**Gallus gallus A0A8V0ZSH6 – Monocarboxylate transporter 1**

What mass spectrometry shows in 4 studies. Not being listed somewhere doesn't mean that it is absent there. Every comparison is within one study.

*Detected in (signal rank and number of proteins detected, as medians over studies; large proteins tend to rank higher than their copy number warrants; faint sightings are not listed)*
• embryonic fibroblasts	rank 300 of 2300 (1 study)
• liver	rank 550 of 5300 (1 study)
• DT40 cells	rank 820 of 4100 (1 study)
• brain	rank 2900 of 6300 (1 study)